Glycine max LOC100817941 (26S proteasome non-ATPase regulatory subunit 1 homolog) [I1KQE8]

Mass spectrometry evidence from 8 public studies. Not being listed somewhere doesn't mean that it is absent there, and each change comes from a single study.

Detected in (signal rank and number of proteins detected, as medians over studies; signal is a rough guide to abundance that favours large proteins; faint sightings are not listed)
root	no. 270 of 5500 (1 study)
miso (microbial community with Glycine max)	no. 420 of 1200 (1 study)
leaf	no. 810 of 1900 (3 studies, 440 to 920)
alternative protein food	no. 1400 of 4300 (1 study)
tofu	no. 810 of 1300 (1 study)
seed	no. 2000 of 3500 (1 study)
radicle	no. 2000 of 3100 (1 study)